Title: Helicobacter pylori pflA, FLAGELLAR FUNCTIONAL PROTEIN

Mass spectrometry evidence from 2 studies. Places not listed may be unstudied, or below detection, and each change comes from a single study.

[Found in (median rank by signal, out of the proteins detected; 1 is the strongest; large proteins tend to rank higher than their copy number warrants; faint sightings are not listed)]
cultured cells [no. 1400 of 2800 (1 study)]

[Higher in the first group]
shaving supernatant of live Helicobacter pylori strain J99 cells | trypsin shaving vs no trypsin, 10 min, unfixed cells | 21-fold (n=4)
shaving supernatant of live Helicobacter pylori strain J99 cells | trypsin shaving vs no trypsin, 20 min, unfixed cells | 34-fold (n=4)
shaving supernatant of live Helicobacter pylori strain J99 cells | trypsin shaving vs no trypsin, 30 min, unfixed cells | quantified only in trypsin 30 min (n=4)
shaving supernatant of live Helicobacter pylori strain J99 cells | trypsin shaving vs no trypsin, 30 min, PFA-fixed cells | quantified only in fixed trypsin 30 (n=4)